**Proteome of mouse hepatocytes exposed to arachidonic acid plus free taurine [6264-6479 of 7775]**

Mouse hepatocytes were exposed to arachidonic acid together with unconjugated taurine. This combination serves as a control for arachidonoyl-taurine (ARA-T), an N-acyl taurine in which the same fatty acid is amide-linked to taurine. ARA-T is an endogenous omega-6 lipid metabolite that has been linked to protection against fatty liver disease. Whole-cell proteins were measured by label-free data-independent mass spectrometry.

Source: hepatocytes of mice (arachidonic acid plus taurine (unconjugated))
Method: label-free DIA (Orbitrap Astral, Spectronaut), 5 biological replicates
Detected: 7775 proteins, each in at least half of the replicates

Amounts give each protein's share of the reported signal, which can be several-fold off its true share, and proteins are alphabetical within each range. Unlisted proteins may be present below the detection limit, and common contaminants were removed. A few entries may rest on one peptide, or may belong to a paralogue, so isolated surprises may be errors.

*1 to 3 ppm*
gene	accession	protein
Acmsd	Q8R519	2-amino-3-carboxymuconate-6-semialdehyde decarboxylase
Adprh	P54923	ADP-ribosylhydrolase ARH1
Afg2b	A0A7N9VSG0	ATPase family gene 2 protein homolog B
Agtr1a	P29754	Type-1 angiotensin II receptor A
Ahr	P30561	Aryl hydrocarbon receptor
Akap10	O88845	A-kinase anchor protein 10, mitochondrial
Aldh1l2	Q8K009	Mitochondrial 10-formyltetrahydrofolate dehydrogenase
Ang	P21570	Angiogenin
Angptl4	Q9Z1P8	Angiopoietin-related protein 4
Arhgap29	Q8CGF1	Rho GTPase-activating protein 29
Arhgef18	Q6P9R4	Rho guanine nucleotide exchange factor 18
Arhgef40	Q3UPH7	Rho guanine nucleotide exchange factor 40
Arl2	Q9D0J4	ADP-ribosylation factor-like protein 2
Arl6ip6	Q8BH07	ADP-ribosylation factor-like protein 6-interacting protein 6
Armh3	Q6PD19	Armadillo-like helical domain-containing protein 3
Arxes1/Arxes2	C0HK79	Adipocyte-related X-chromosome expressed sequence 1
Atf6	F6VAN0	Cyclic AMP-dependent transcription factor ATF-6 alpha
Atf7ip	Q7TT18	Activating transcription factor 7-interacting protein 1
Atp6v0d2	Q80SY3	V-type proton ATPase subunit d 2
Bad	Q61337	Bcl2-associated agonist of cell death
Bpgm	P15327	Bisphosphoglycerate mutase
Braf	P28028	Serine/threonine-protein kinase B-raf
Brd7	O88665	Bromodomain-containing protein 7
Brms1	Q99N20	Breast cancer metastasis-suppressor 1 homolog
Btc	Q05928	Probetacellulin
C1qb	P14106	Complement C1q subcomponent subunit B
C2cd5	Q7TPS5	C2 domain-containing protein 5
Ccdc59	Q8R2N0	Thyroid transcription factor 1-associated protein 26
Ccm2	Q8K2Y9	Cerebral cavernous malformations protein 2 homolog
Cdk2	P97377	Cyclin-dependent kinase 2
Cib1	Q9Z0F4	Calcium and integrin-binding protein 1
Clcn5	Q9WVD4	H(+)/Cl(-) exchange transporter 5
Cnn2	Q08093	Calponin-2
Cnnm4	Q69ZF7	Metal transporter CNNM4
Cnot6l	Q8VEG6	CCR4-NOT transcription complex subunit 6-like
Colec11	Q3SXB8	Collectin-11
Cped1	B2RX70	Cadherin-like and PC-esterase domain containing 1
Ctu1	Q99J10	Cytoplasmic tRNA 2-thiolation protein 1
D3Ertd751e	Q8BGN2	UPF0462 protein C4orf33 homolog
Dab2ip	Q3UHC7	Disabled homolog 2-interacting protein
Dalrd3	Q6PJN8	DALR anticodon-binding domain-containing protein 3
Dgkd	E9PUQ8	Diacylglycerol kinase delta
Dip2b	Q3UH60	Disco-interacting protein 2 homolog B
Dipk1a	Q9D6I7	Divergent protein kinase domain 1A
Dnaja4	Q9JMC3	DnaJ homolog subfamily A member 4
Dnajc21	E9Q8D0	DnaJ homolog subfamily C member 21
Dnttip1	Q99LB0	Deoxynucleotidyltransferase terminal-interacting protein 1
Duox2	A0A494BAW1	NAD(P)H oxidase (H2O2-forming)
Edrf1	Q6GQV7	Erythroid differentiation-related factor 1
Egln1	Q91YE3	Egl nine homolog 1
Enoph1	Q8BGB7	Enolase-phosphatase E1
Exoc3l2	D3YUP5	Exocyst complex component 3-like 2
Ext2	P70428	Exostosin-2
Fabp7	P51880	Fatty acid-binding protein, brain
Fadd	Q61160	FAS-associated death domain protein
Fastkd1	Q6DI86	FAST kinase domain-containing protein 1, mitochondrial
Fez2	Q6TYB5	Fasciculation and elongation protein zeta-2
Fgfr4	Q03142	Fibroblast growth factor receptor 4
Fhod1	Q6P9Q4	FH1/FH2 domain-containing protein 1
Fkrp	Q8CG64	Ribitol 5-phosphate transferase FKRP
Fzd7	Q61090	Frizzled-7
Garem1	Q3UFT3	GRB2-associated and regulator of MAPK protein
Gatad1	Q920S3	GATA zinc finger domain-containing protein 1
Gga3	Q8BMI3	ADP-ribosylation factor-binding protein GGA3
Gnpda2	Q9CRC9	Glucosamine-6-phosphate deaminase 2
Gtf2a1	Q99PM3	Transcription initiation factor IIA subunit 1
H2-DMb1	P35737	Class II histocompatibility antigen, M beta 1 chain
Hddc2	Q3SXD3	5'-deoxynucleotidase HDDC2
Helb	Q6NVF4	DNA helicase B
Hemk1	Q921L7	MTRF1L release factor glutamine methyltransferase
Homer3	Q99JP6	Homer protein homolog 3
Icam2	P35330	Intercellular adhesion molecule 2
Iffo2	Q8R2V2	Intermediate filament family orphan 2
Ifi211	P0DOV1	Interferon-activable protein 211
Igkv6-13	A0A075B5N7	Immunoglobulin kappa variable 6-13
Irak4	Q8R4K2	Interleukin-1 receptor-associated kinase 4
Itpkc	Q7TS72	Inositol-trisphosphate 3-kinase C
Jmjd1c	Q69ZK6	Probable JmjC domain-containing histone demethylation protein 2C
Kat2b	Q9JHD1	Histone acetyltransferase KAT2B
Klhl22	Q99JN2	Kelch-like protein 22
Lbp	Q61805	Lipopolysaccharide-binding protein
Lgr4	A2ARI4	Leucine-rich repeat-containing G-protein coupled receptor 4
Lrch4	Q921G6	Leucine-rich repeat and calponin homology domain-containing protein 4
Lrrc32	G3XA59	Transforming growth factor beta activator LRRC32
Lsm14b	Q8CGC4	Protein LSM14 homolog B
Ly75	Q60767	Lymphocyte antigen 75
Lztfl1	Q9JHQ5	Leucine zipper transcription factor-like protein 1
Map2k6	P70236	Dual specificity mitogen-activated protein kinase kinase 6
Mapkapk2	P49138	MAP kinase-activated protein kinase 2
Med11	Q9D8C6	Mediator of RNA polymerase II transcription subunit 11
Med12	A2AGH6	Mediator of RNA polymerase II transcription subunit 12
Med29	Q9DB91	Mediator of RNA polymerase II transcription subunit 29
Med6	Q921D4	Mediator of RNA polymerase II transcription subunit 6
Mettl2	Q8BMK1	tRNA N(3)-cytidine methyltransferase METTL2
Mettl21A	Q9CQL0	Protein N-lysine methyltransferase METTL21A
Mettl3	Q8C3P7	N(6)-adenosine-methyltransferase catalytic subunit METTL3
Mgat4b	Q812F8	Alpha-1,3-mannosyl-glycoprotein 4-beta-N-acetylglucosaminyltransferase B
Mgat5	Q8R4G6	Alpha-1,6-mannosylglycoprotein 6-beta-N-acetylglucosaminyltransferase A
Mid1ip1	Q9CQ20	Mid1-interacting protein 1
Mllt1	Q9ERL0	Btk-PH-domain binding protein
Mndal	D0QMC3	Myeloid cell nuclear differentiation antigen-like protein
Morc2a	Q69ZX6	ATPase MORC2A
Mrm1	Q99J25	rRNA methyltransferase 1, mitochondrial
Mtmr14	Q8VEL2	Phosphatidylinositol-3,5-bisphosphate 3-phosphatase MTMR14
Ncf2	O70145	Neutrophil cytosol factor 2
Ncoa2	Q61026	Nuclear receptor coactivator 2
Nedd4l	Q8CFI0	E3 ubiquitin-protein ligase NEDD4-like
Neu3	Q9JMH7	Sialidase-3
Niban2	Q8R1F1	Protein Niban 2
Nkapd1	E9PUQ3	NKAP domain containing 1
Notch1	Q01705	Neurogenic locus notch homolog protein 1
Ntmt1	Q8R2U4	N-terminal Xaa-Pro-Lys N-methyltransferase 1
Osmr	O70458	Oncostatin-M-specific receptor subunit beta
Otud7b	B2RUR8	OTU domain-containing protein 7B
P10404	P10404	MLV-related proviral Env polyprotein
P2ry2	P35383	P2Y purinoceptor 2
Pank4	Q80YV4	4'-phosphopantetheine phosphatase
Paxip1	Q6NZQ4	PAX-interacting protein 1
Per1	O35973	Period circadian protein homolog 1
Phaf1	Q922R1	Phagosome assembly factor 1
Phc3	Q8CHP6	Polyhomeotic-like protein 3
Phf10	Q9D8M7	PHD finger protein 10
Phf14	Q9D4H9	PHD finger protein 14
Phldb3	E9QAF4	Pleckstrin homology like domain, family B, member 3
Pih1d1	Q9CQJ2	PIH1 domain-containing protein 1
Pik3cb	Q8BTI9	Phosphatidylinositol 4,5-bisphosphate 3-kinase catalytic subunit beta isoform
Pin1	Q9QUR7	Peptidyl-prolyl cis-trans isomerase NIMA-interacting 1
Pip4k2a	O70172	Phosphatidylinositol 5-phosphate 4-kinase type-2 alpha
Plxnb1	Q8CJH3	Plexin-B1
Polr1d	P97304	DNA-directed RNA polymerases I and III subunit RPAC2
Polr3b	P59470	DNA-directed RNA polymerase III subunit RPC2
Polr3f	Q921X6	DNA-directed RNA polymerase III subunit RPC6
Pomgnt2	Q8BW41	Protein O-linked-mannose beta-1,4-N-acetylglucosaminyltransferase 2
Ppp2r5c	Q60996	Serine/threonine-protein phosphatase 2A 56 kDa regulatory subunit gamma isoform
Ppp3r1	Q63810	Calcineurin subunit B type 1
Proz	Q9CQW3	Vitamin K-dependent protein Z
Pstk	Q8BP74	L-seryl-tRNA(Sec) kinase
Ptprg	Q05909	Receptor-type tyrosine-protein phosphatase gamma
Pycard	Q9EPB4	Apoptosis-associated speck-like protein containing a CARD
Rab37	Q9JKM7	Ras-related protein Rab-37
Rabep2	Q91WG2	Rab GTPase-binding effector protein 2
Rad54l2	Q99NG0	Helicase ARIP4
Rasa1	E9PYG6	RAS p21 protein activator 1
Rassf7	Q9DD19	Ras association domain-containing protein 7
Rbm15b	Q6PHZ5	Putative RNA-binding protein 15B
Rbms2	Q8VC70	RNA-binding motif, single-stranded-interacting protein 2
Rex1bd	Q9CYZ6	Required for excision 1-B domain-containing protein
Rfc3	Q8R323	Replication factor C subunit 3
Rgp1	Q8BHT7	RAB6A-GEF complex partner protein 2
Ric1	Q69ZJ7	Guanine nucleotide exchange factor subunit RIC1
Rlf	A2A7F4	Rearranged L-myc fusion sequence
Rnf11	Q9QYK7	RING finger protein 11
Rnf130	Q8VEM1	E3 ubiquitin-protein ligase RNF130
Rnf169	E9Q7F2	E3 ubiquitin-protein ligase RNF169
Rnf181	Q9CY62	E3 ubiquitin-protein ligase RNF181
Rnf31	Q924T7	E3 ubiquitin-protein ligase RNF31
Rpap3	Q9D706	RNA polymerase II-associated protein 3
Rpia	P47968	Ribose-5-phosphate isomerase
S100a16	Q9D708	Protein S100-A16
S100a4	P07091	Protein S100-A4
Sbno1	Q689Z5	Protein strawberry notch homolog 1
Selenoh	Q3UQA7	Selenoprotein H
Senp7	Q8BUH8	Sentrin-specific protease 7
Serpinb8	O08800	Serpin B8
Slc13a3	Q91Y63	Na(+)/dicarboxylate cotransporter 3
Slc13a5	Q67BT3	Na(+)/citrate cotransporter
Slc25a38	Q91XD8	Mitochondrial glycine transporter
Slc25a48	Q8BW66	Solute carrier family 25 member 48
Slc40a1	Q9JHI9	Ferroportin
Smg1	Q8BKX6	Serine/threonine-protein kinase SMG1
Smg5	Q6ZPY2	Nonsense-mediated mRNA decay factor SMG5
Smim14	Q91VT8	Small integral membrane protein 14
Smyd5	Q3TYX3	Protein-lysine N-trimethyltransferase SMYD5
Snx19	Q6P4T1	Sorting nexin-19
Sowahc	Q8C0J6	Ankyrin repeat domain-containing protein SOWAHC
Spag7	Q7TNE3	Sperm-associated antigen 7
Srgap2	Q91Z67	SLIT-ROBO Rho GTPase-activating protein 2
Stk4	Q9JI11	Serine/threonine-protein kinase 4
Stn1	Q8K2X3	CST complex subunit STN1
Swap70	Q6A028	Switch-associated protein 70
Taf1	Q80UV9	Transcription initiation factor TFIID subunit 1
Taf5l	Q91WQ5	TAF5-like RNA polymerase II p300/CBP-associated factor-associated factor 65 kDa subunit 5L
Tasor2	Q5DTT3	Protein TASOR 2
Tbk1	Q9WUN2	Serine/threonine-protein kinase TBK1
Terf2	O35144	Telomeric repeat-binding factor 2
Tes	P47226	Testin
Timm17a	Q9Z0V8	Mitochondrial import inner membrane translocase subunit Tim17-A
Tmc6	Q7TN60	Transmembrane channel-like protein 6
Tmem184b	Q8BG09	Transmembrane protein 184B
Tmem30b	Q8BHG3	Cell cycle control protein 50B
Trim3	Q9R1R2	Tripartite motif-containing protein 3
Trp53rka	Q5U452	non-specific serine/threonine protein kinase
Tsc22d3	Q9Z2S7	TSC22 domain family protein 3
Tubal3	Q3UX10	Tubulin alpha chain-like 3
Twf2	Q9Z0P5	Twinfilin-2
Ubr1	O70481	E3 ubiquitin-protein ligase UBR1
Uck2	Q99PM9	Uridine-cytidine kinase 2
Urgcp	Q5NCI0	Up-regulator of cell proliferation
Uvrag	Q8K245	UV radiation resistance-associated protein
Vezt	Q3ZK22	Vezatin
Vps37a	Q8CHS8	Vacuolar protein sorting-associated protein 37A
Vps50	Q8CI71	Syndetin
Wdfy2	Q8BUB4	WD repeat and FYVE domain-containing protein 2
Wdr83	Q9DAJ4	WD repeat domain-containing protein 83
Wwc1	Q5SXA9	Protein KIBRA
Xpo6	Q924Z6	Exportin-6
Xylt2	Q9EPL0	Xylosyltransferase 2
Yipf2	Q99LP8	Protein YIPF2
Zbtb10	E9Q8X5	Zinc finger and BTB domain containing 10
Zc3h7b	F8VPP8	Zinc finger CCCH type containing 7B
Zcchc24	B2RVL6	Zinc finger CCHC domain-containing protein 24
Zdhhc4	Q9D6H5	Palmitoyltransferase ZDHHC4
Zftraf1	P0DW87	Zinc finger TRAF-type-containing protein 1
Znf24	Q91VN1	Zinc finger protein 24
Znf385b	Q8BXJ8	Zinc finger protein 385B
Zwint	Q9CQU5	Outer kinetochore KNL1 complex subunit ZWINT